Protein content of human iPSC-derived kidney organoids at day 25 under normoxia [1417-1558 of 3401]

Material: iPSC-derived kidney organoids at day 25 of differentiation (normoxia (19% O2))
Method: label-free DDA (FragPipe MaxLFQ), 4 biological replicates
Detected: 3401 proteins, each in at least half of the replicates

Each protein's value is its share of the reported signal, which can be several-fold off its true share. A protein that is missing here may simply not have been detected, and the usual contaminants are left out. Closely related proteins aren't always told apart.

{"Rank": 1417, "Gene": "AKR1B1", "Name": "Aldo-keto reductase family 1 member B1", "Share (ppm)": 94, "Seen in": "4/4"}
{"Rank": 1418, "Gene": "DLGAP4", "Name": "Disks large-associated protein 4", "Share (ppm)": 94, "Seen in": "4/4"}
{"Rank": 1419, "Gene": "SCRN2", "Name": "Secernin-2", "Share (ppm)": 94, "Seen in": "4/4"}
{"Rank": 1420, "Gene": "FARP1", "Name": "FERM, ARHGEF and pleckstrin domain-containing protein 1", "Share (ppm)": 94, "Seen in": "4/4"}
{"Rank": 1421, "Gene": "DSC2", "Name": "Desmocollin-2", "Share (ppm)": 94, "Seen in": "4/4"}
{"Rank": 1422, "Gene": "DPF2", "Name": "Zinc finger protein ubi-d4", "Share (ppm)": 94, "Seen in": "4/4"}
{"Rank": 1423, "Gene": "NHERF2", "Name": "Na(+)/H(+) exchange regulatory cofactor NHE-RF2", "Share (ppm)": 94, "Seen in": "4/4"}
{"Rank": 1424, "Gene": "NUDCD2", "Name": "NudC domain-containing protein 2", "Share (ppm)": 94, "Seen in": "4/4"}
{"Rank": 1425, "Gene": "EPB41", "Name": "Protein 4.1", "Share (ppm)": 94, "Seen in": "4/4"}
{"Rank": 1426, "Gene": "PAIP1", "Name": "Polyadenylate-binding protein-interacting protein 1", "Share (ppm)": 94, "Seen in": "4/4"}
{"Rank": 1427, "Gene": "NDUFB4", "Name": "NADH dehydrogenase [ubiquinone] 1 beta subcomplex subunit 4", "Share (ppm)": 93, "Seen in": "4/4"}
{"Rank": 1428, "Gene": "MAP2K4", "Name": "Dual specificity mitogen-activated protein kinase kinase 4", "Share (ppm)": 93, "Seen in": "4/4"}
{"Rank": 1429, "Gene": "TCEAL3", "Name": "Transcription elongation factor A protein-like 3", "Share (ppm)": 93, "Seen in": "4/4"}
{"Rank": 1430, "Gene": "MTA1", "Name": "Metastasis-associated protein MTA1", "Share (ppm)": 93, "Seen in": "4/4"}
{"Rank": 1431, "Gene": "PRPF38A", "Name": "Pre-mRNA-splicing factor 38A", "Share (ppm)": 93, "Seen in": "4/4"}
{"Rank": 1432, "Gene": "ETF1", "Name": "Eukaryotic peptide chain release factor subunit 1", "Share (ppm)": 93, "Seen in": "4/4"}
{"Rank": 1433, "Gene": "MEIS1", "Name": "Homeobox protein Meis1", "Share (ppm)": 93, "Seen in": "4/4"}
{"Rank": 1434, "Gene": "NDUFA8", "Name": "NADH dehydrogenase [ubiquinone] 1 alpha subcomplex subunit 8", "Share (ppm)": 93, "Seen in": "4/4"}
{"Rank": 1435, "Gene": "SERPINE2", "Name": "Glia-derived nexin", "Share (ppm)": 93, "Seen in": "4/4"}
{"Rank": 1436, "Gene": "DYNC1LI1", "Name": "Cytoplasmic dynein 1 light intermediate chain 1", "Share (ppm)": 93, "Seen in": "4/4"}
{"Rank": 1437, "Gene": "STT3A", "Name": "Dolichyl-diphosphooligosaccharide--protein glycosyltransferase subunit STT3A", "Share (ppm)": 93, "Seen in": "4/4"}
{"Rank": 1438, "Gene": "CD63", "Name": "CD63 antigen", "Share (ppm)": 93, "Seen in": "4/4"}
{"Rank": 1439, "Gene": "DNAJB1", "Name": "DnaJ homolog subfamily B member 1", "Share (ppm)": 93, "Seen in": "4/4"}
{"Rank": 1440, "Gene": "S100A6", "Name": "Protein S100-A6", "Share (ppm)": 93, "Seen in": "4/4"}
{"Rank": 1441, "Gene": "MAPK3", "Name": "Mitogen-activated protein kinase 3", "Share (ppm)": 92, "Seen in": "4/4"}
{"Rank": 1442, "Gene": "STARD10", "Name": "START domain-containing protein 10", "Share (ppm)": 92, "Seen in": "4/4"}
{"Rank": 1443, "Gene": "ZNF512", "Name": "Zinc finger protein 512", "Share (ppm)": 92, "Seen in": "4/4"}
{"Rank": 1444, "Gene": "DNAJB11", "Name": "DnaJ homolog subfamily B member 11", "Share (ppm)": 92, "Seen in": "4/4"}
{"Rank": 1445, "Gene": "RBM42", "Name": "RNA-binding protein 42", "Share (ppm)": 92, "Seen in": "4/4"}
{"Rank": 1446, "Gene": "KANK2", "Name": "KN motif and ankyrin repeat domain-containing protein 2", "Share (ppm)": 92, "Seen in": "4/4"}
{"Rank": 1447, "Gene": "ATP2B4", "Name": "Plasma membrane calcium-transporting ATPase 4", "Share (ppm)": 92, "Seen in": "4/4"}
{"Rank": 1448, "Gene": "DAB2", "Name": "Disabled homolog 2", "Share (ppm)": 92, "Seen in": "4/4"}
{"Rank": 1449, "Gene": "LBR", "Name": "Delta(14)-sterol reductase LBR", "Share (ppm)": 91, "Seen in": "4/4"}
{"Rank": 1450, "Gene": "RNPEP", "Name": "Aminopeptidase B", "Share (ppm)": 91, "Seen in": "4/4"}
{"Rank": 1451, "Gene": "SART1", "Name": "U4/U6.U5 tri-snRNP-associated protein 1", "Share (ppm)": 91, "Seen in": "4/4"}
{"Rank": 1452, "Gene": "GNPDA1", "Name": "Glucosamine-6-phosphate deaminase 1", "Share (ppm)": 91, "Seen in": "4/4"}
{"Rank": 1453, "Gene": "PLPBP", "Name": "Pyridoxal phosphate homeostasis protein", "Share (ppm)": 91, "Seen in": "4/4"}
{"Rank": 1454, "Gene": "EIF2S1", "Name": "Eukaryotic translation initiation factor 2 subunit 1", "Share (ppm)": 91, "Seen in": "4/4"}
{"Rank": 1455, "Gene": "RAD21", "Name": "Double-strand-break repair protein rad21 homolog", "Share (ppm)": 91, "Seen in": "4/4"}
{"Rank": 1456, "Gene": "ATP5PB", "Name": "ATP synthase peripheral stalk subunit b, mitochondrial", "Share (ppm)": 91, "Seen in": "4/4"}
{"Rank": 1457, "Gene": "STT3B", "Name": "Dolichyl-diphosphooligosaccharide--protein glycosyltransferase subunit STT3B", "Share (ppm)": 91, "Seen in": "3/4"}
{"Rank": 1458, "Gene": "GPX4", "Name": "Phospholipid hydroperoxide glutathione peroxidase GPX4", "Share (ppm)": 91, "Seen in": "4/4"}
{"Rank": 1459, "Gene": "HEXIM1", "Name": "Protein HEXIM1", "Share (ppm)": 91, "Seen in": "4/4"}
{"Rank": 1460, "Gene": "IARS1", "Name": "Isoleucine--tRNA ligase, cytoplasmic", "Share (ppm)": 91, "Seen in": "4/4"}
{"Rank": 1461, "Gene": "PTBP3", "Name": "Polypyrimidine tract-binding protein 3", "Share (ppm)": 90, "Seen in": "4/4"}
{"Rank": 1462, "Gene": "MFAP1", "Name": "Microfibrillar-associated protein 1", "Share (ppm)": 90, "Seen in": "4/4"}
{"Rank": 1463, "Gene": "EIF1AX", "Name": "Eukaryotic translation initiation factor 1A, X-chromosomal", "Share (ppm)": 90, "Seen in": "4/4"}
{"Rank": 1464, "Gene": "PDCD4", "Name": "Programmed cell death protein 4", "Share (ppm)": 90, "Seen in": "4/4"}
{"Rank": 1465, "Gene": "BRD3", "Name": "Bromodomain-containing protein 3", "Share (ppm)": 90, "Seen in": "4/4"}
{"Rank": 1466, "Gene": "SCPEP1", "Name": "Retinoid-inducible serine carboxypeptidase", "Share (ppm)": 90, "Seen in": "4/4"}
{"Rank": 1467, "Gene": "NIPSNAP2", "Name": "Protein NipSnap homolog 2", "Share (ppm)": 90, "Seen in": "4/4"}
{"Rank": 1468, "Gene": "ABHD11", "Name": "sn-1-specific diacylglycerol lipase ABHD11", "Share (ppm)": 90, "Seen in": "4/4"}
{"Rank": 1469, "Gene": "COPG1", "Name": "Coatomer subunit gamma-1", "Share (ppm)": 90, "Seen in": "4/4"}
{"Rank": 1470, "Gene": "NDRG1", "Name": "Protein NDRG1", "Share (ppm)": 90, "Seen in": "4/4"}
{"Rank": 1471, "Gene": "CNOT1", "Name": "CCR4-NOT transcription complex subunit 1", "Share (ppm)": 90, "Seen in": "4/4"}
{"Rank": 1472, "Gene": "RALA", "Name": "Ras-related protein Ral-A", "Share (ppm)": 90, "Seen in": "4/4"}
{"Rank": 1473, "Gene": "LSM12", "Name": "Protein LSM12", "Share (ppm)": 89, "Seen in": "4/4"}
{"Rank": 1474, "Gene": "ARID1A", "Name": "AT-rich interactive domain-containing protein 1A", "Share (ppm)": 89, "Seen in": "4/4"}
{"Rank": 1475, "Gene": "PACSIN2", "Name": "Protein kinase C and casein kinase substrate in neurons protein 2", "Share (ppm)": 89, "Seen in": "4/4"}
{"Rank": 1476, "Gene": "HNRNPLL", "Name": "Heterogeneous nuclear ribonucleoprotein L-like", "Share (ppm)": 89, "Seen in": "4/4"}
{"Rank": 1477, "Gene": "CLASP1", "Name": "CLIP-associating protein 1", "Share (ppm)": 89, "Seen in": "4/4"}
{"Rank": 1478, "Gene": "RBP1", "Name": "Retinol-binding protein 1", "Share (ppm)": 89, "Seen in": "4/4"}
{"Rank": 1479, "Gene": "CLTB", "Name": "Clathrin light chain B", "Share (ppm)": 89, "Seen in": "4/4"}
{"Rank": 1480, "Gene": "PSMD14", "Name": "26S proteasome non-ATPase regulatory subunit 14", "Share (ppm)": 89, "Seen in": "4/4"}
{"Rank": 1481, "Gene": "MOB1B", "Name": "MOB kinase activator 1B", "Share (ppm)": 89, "Seen in": "4/4"}
{"Rank": 1482, "Gene": "ZFR", "Name": "Zinc finger RNA-binding protein", "Share (ppm)": 89, "Seen in": "4/4"}
{"Rank": 1483, "Gene": "TECR", "Name": "Very-long-chain enoyl-CoA reductase", "Share (ppm)": 89, "Seen in": "4/4"}
{"Rank": 1484, "Gene": "PGP", "Name": "Glycerol-3-phosphate phosphatase", "Share (ppm)": 88, "Seen in": "4/4"}
{"Rank": 1485, "Gene": "PSMB7", "Name": "Proteasome subunit beta type-7", "Share (ppm)": 88, "Seen in": "4/4"}
{"Rank": 1486, "Gene": "TXLNA", "Name": "Alpha-taxilin", "Share (ppm)": 88, "Seen in": "4/4"}
{"Rank": 1487, "Gene": "NDRG2", "Name": "Protein NDRG2", "Share (ppm)": 88, "Seen in": "4/4"}
{"Rank": 1488, "Gene": "PPIG", "Name": "Peptidyl-prolyl cis-trans isomerase G", "Share (ppm)": 88, "Seen in": "4/4"}
{"Rank": 1489, "Gene": "SNX1", "Name": "Sorting nexin-1", "Share (ppm)": 88, "Seen in": "4/4"}
{"Rank": 1490, "Gene": "PDZD11", "Name": "PDZ domain-containing protein 11", "Share (ppm)": 88, "Seen in": "4/4"}
{"Rank": 1491, "Gene": "FHL1", "Name": "Four and a half LIM domains protein 1", "Share (ppm)": 88, "Seen in": "4/4"}
{"Rank": 1492, "Gene": "RPS27L", "Name": "Ribosomal protein eS27-like", "Share (ppm)": 88, "Seen in": "4/4"}
{"Rank": 1493, "Gene": "DCTPP1", "Name": "dCTP pyrophosphatase 1", "Share (ppm)": 88, "Seen in": "4/4"}
{"Rank": 1494, "Gene": "POLR2H", "Name": "DNA-directed RNA polymerases I, II, and III subunit RPABC3", "Share (ppm)": 87, "Seen in": "4/4"}
{"Rank": 1495, "Gene": "C8orf33", "Name": "UPF0488 protein C8orf33", "Share (ppm)": 87, "Seen in": "2/4"}
{"Rank": 1496, "Gene": "EPB41L1", "Name": "Band 4.1-like protein 1", "Share (ppm)": 87, "Seen in": "4/4"}
{"Rank": 1497, "Gene": "RBBP6", "Name": "E3 ubiquitin-protein ligase RBBP6", "Share (ppm)": 87, "Seen in": "4/4"}
{"Rank": 1498, "Gene": "ENY2", "Name": "Transcription and mRNA export factor ENY2", "Share (ppm)": 87, "Seen in": "4/4"}
{"Rank": 1499, "Gene": "PDLIM2", "Name": "PDZ and LIM domain protein 2", "Share (ppm)": 87, "Seen in": "4/4"}
{"Rank": 1500, "Gene": "IMMT", "Name": "MICOS complex subunit MIC60", "Share (ppm)": 87, "Seen in": "4/4"}
{"Rank": 1501, "Gene": "CTSA", "Name": "Lysosomal protective protein", "Share (ppm)": 87, "Seen in": "4/4"}
{"Rank": 1502, "Gene": "CRK", "Name": "Adapter molecule crk", "Share (ppm)": 87, "Seen in": "4/4"}
{"Rank": 1503, "Gene": "RAB10", "Name": "Ras-related protein Rab-10", "Share (ppm)": 87, "Seen in": "4/4"}
{"Rank": 1504, "Gene": "TRIR", "Name": "Telomerase RNA component interacting RNase", "Share (ppm)": 87, "Seen in": "4/4"}
{"Rank": 1505, "Gene": "RSL1D1", "Name": "Ribosomal L1 domain-containing protein 1", "Share (ppm)": 87, "Seen in": "4/4"}
{"Rank": 1506, "Gene": "PRPF4", "Name": "U4/U6 small nuclear ribonucleoprotein Prp4", "Share (ppm)": 87, "Seen in": "4/4"}
{"Rank": 1507, "Gene": "FAHD2A", "Name": "Oxaloacetate tautomerase FAHD2A, mitochondrial", "Share (ppm)": 87, "Seen in": "4/4"}
{"Rank": 1508, "Gene": "CHERP", "Name": "Calcium homeostasis endoplasmic reticulum protein", "Share (ppm)": 87, "Seen in": "4/4"}
{"Rank": 1509, "Gene": "DDX41", "Name": "Probable ATP-dependent RNA helicase DDX41", "Share (ppm)": 87, "Seen in": "3/4"}
{"Rank": 1510, "Gene": "ECI2", "Name": "Enoyl-CoA delta isomerase 2", "Share (ppm)": 87, "Seen in": "4/4"}
{"Rank": 1511, "Gene": "UTRN", "Name": "Utrophin", "Share (ppm)": 86, "Seen in": "4/4"}
{"Rank": 1512, "Gene": "SNX3", "Name": "Sorting nexin-3", "Share (ppm)": 86, "Seen in": "4/4"}
{"Rank": 1513, "Gene": "HEBP2", "Name": "Heme-binding protein 2", "Share (ppm)": 86, "Seen in": "4/4"}
{"Rank": 1514, "Gene": "FKBP7", "Name": "Peptidyl-prolyl cis-trans isomerase FKBP7", "Share (ppm)": 86, "Seen in": "4/4"}
{"Rank": 1515, "Gene": "PTGFRN", "Name": "Prostaglandin F2 receptor negative regulator", "Share (ppm)": 86, "Seen in": "4/4"}
{"Rank": 1516, "Gene": "NPTN", "Name": "Neuroplastin", "Share (ppm)": 86, "Seen in": "4/4"}
{"Rank": 1517, "Gene": "GPX7", "Name": "Glutathione peroxidase 7", "Share (ppm)": 86, "Seen in": "4/4"}
{"Rank": 1518, "Gene": "HPF1", "Name": "Histone PARylation factor 1", "Share (ppm)": 86, "Seen in": "4/4"}
{"Rank": 1519, "Gene": "IRF2BP1", "Name": "Interferon regulatory factor 2-binding protein 1", "Share (ppm)": 86, "Seen in": "4/4"}
{"Rank": 1520, "Gene": "MT-CO2", "Name": "Cytochrome c oxidase subunit 2", "Share (ppm)": 86, "Seen in": "4/4"}
{"Rank": 1521, "Gene": "UCHL3", "Name": "Ubiquitin carboxyl-terminal hydrolase isozyme L3", "Share (ppm)": 86, "Seen in": "4/4"}
{"Rank": 1522, "Gene": "PAK1", "Name": "Serine/threonine-protein kinase PAK 1", "Share (ppm)": 86, "Seen in": "4/4"}
{"Rank": 1523, "Gene": "DNM1L", "Name": "Dynamin-1-like protein", "Share (ppm)": 86, "Seen in": "4/4"}
{"Rank": 1524, "Gene": "JUP", "Name": "Junction plakoglobin", "Share (ppm)": 86, "Seen in": "4/4"}
{"Rank": 1525, "Gene": "CNP", "Name": "2',3'-cyclic-nucleotide 3'-phosphodiesterase", "Share (ppm)": 86, "Seen in": "4/4"}
{"Rank": 1526, "Gene": "APOO", "Name": "MICOS complex subunit MIC26", "Share (ppm)": 85, "Seen in": "4/4"}
{"Rank": 1527, "Gene": "FXR1", "Name": "RNA-binding protein FXR1", "Share (ppm)": 85, "Seen in": "4/4"}
{"Rank": 1528, "Gene": "HADHB", "Name": "Trifunctional enzyme subunit beta, mitochondrial", "Share (ppm)": 85, "Seen in": "4/4"}
{"Rank": 1529, "Gene": "IMPA1", "Name": "Inositol monophosphatase 1", "Share (ppm)": 85, "Seen in": "4/4"}
{"Rank": 1530, "Gene": "SUGP2", "Name": "SURP and G-patch domain-containing protein 2", "Share (ppm)": 85, "Seen in": "4/4"}
{"Rank": 1531, "Gene": "EGFL7", "Name": "Epidermal growth factor-like protein 7", "Share (ppm)": 85, "Seen in": "4/4"}
{"Rank": 1532, "Gene": "ANXA11", "Name": "Annexin A11", "Share (ppm)": 85, "Seen in": "4/4"}
{"Rank": 1533, "Gene": "ARPC1A", "Name": "Actin-related protein 2/3 complex subunit 1A", "Share (ppm)": 85, "Seen in": "4/4"}
{"Rank": 1534, "Gene": "ACADM", "Name": "Medium-chain specific acyl-CoA dehydrogenase, mitochondrial", "Share (ppm)": 85, "Seen in": "4/4"}
{"Rank": 1535, "Gene": "LSM7", "Name": "U6 snRNA-associated Sm-like protein LSm7", "Share (ppm)": 85, "Seen in": "4/4"}
{"Rank": 1536, "Gene": "RPA3", "Name": "Replication protein A 14 kDa subunit", "Share (ppm)": 84, "Seen in": "4/4"}
{"Rank": 1537, "Gene": "EFNB1", "Name": "Ephrin-B1", "Share (ppm)": 84, "Seen in": "4/4"}
{"Rank": 1538, "Gene": "COPS6", "Name": "COP9 signalosome complex subunit 6", "Share (ppm)": 84, "Seen in": "4/4"}
{"Rank": 1539, "Gene": "RPS15", "Name": "Small ribosomal subunit protein uS19", "Share (ppm)": 84, "Seen in": "4/4"}
{"Rank": 1540, "Gene": "PRKACA", "Name": "cAMP-dependent protein kinase catalytic subunit alpha", "Share (ppm)": 84, "Seen in": "4/4"}
{"Rank": 1541, "Gene": "METAP2", "Name": "Methionine aminopeptidase 2", "Share (ppm)": 84, "Seen in": "4/4"}
{"Rank": 1542, "Gene": "CHTOP", "Name": "Chromatin target of PRMT1 protein", "Share (ppm)": 84, "Seen in": "4/4"}
{"Rank": 1543, "Gene": "RPS29", "Name": "Small ribosomal subunit protein uS14", "Share (ppm)": 84, "Seen in": "4/4"}
{"Rank": 1544, "Gene": "TCOF1", "Name": "Treacle protein", "Share (ppm)": 84, "Seen in": "4/4"}
{"Rank": 1545, "Gene": "UQCRQ", "Name": "Cytochrome b-c1 complex subunit 8", "Share (ppm)": 84, "Seen in": "4/4"}
{"Rank": 1546, "Gene": "NUP62", "Name": "Nuclear pore glycoprotein p62", "Share (ppm)": 84, "Seen in": "4/4"}
{"Rank": 1547, "Gene": "SNW1", "Name": "SNW domain-containing protein 1", "Share (ppm)": 84, "Seen in": "4/4"}
{"Rank": 1548, "Gene": "LGALS3BP", "Name": "Galectin-3-binding protein", "Share (ppm)": 84, "Seen in": "4/4"}
{"Rank": 1549, "Gene": "IPO7", "Name": "Importin-7", "Share (ppm)": 84, "Seen in": "4/4"}
{"Rank": 1550, "Gene": "WDR82", "Name": "WD repeat-containing protein 82", "Share (ppm)": 84, "Seen in": "4/4"}
{"Rank": 1551, "Gene": "MSH6", "Name": "DNA mismatch repair protein Msh6", "Share (ppm)": 84, "Seen in": "4/4"}
{"Rank": 1552, "Gene": "CREB1", "Name": "Cyclic AMP-responsive element-binding protein 1", "Share (ppm)": 84, "Seen in": "4/4"}
{"Rank": 1553, "Gene": "POLR2A", "Name": "DNA-directed RNA polymerase II subunit RPB1", "Share (ppm)": 84, "Seen in": "4/4"}
{"Rank": 1554, "Gene": "EIF3D", "Name": "Eukaryotic translation initiation factor 3 subunit D", "Share (ppm)": 83, "Seen in": "4/4"}
{"Rank": 1555, "Gene": "S100A16", "Name": "Protein S100-A16", "Share (ppm)": 83, "Seen in": "4/4"}
{"Rank": 1556, "Gene": "PRCC", "Name": "Proline-rich protein PRCC", "Share (ppm)": 83, "Seen in": "4/4"}
{"Rank": 1557, "Gene": "PPP2R5D", "Name": "Serine/threonine-protein phosphatase 2A 56 kDa regulatory subunit delta isoform", "Share (ppm)": 83, "Seen in": "4/4"}
{"Rank": 1558, "Gene": "TMPO", "Name": "Lamina-associated polypeptide 2, isoform alpha", "Share (ppm)": 83, "Seen in": "4/4"}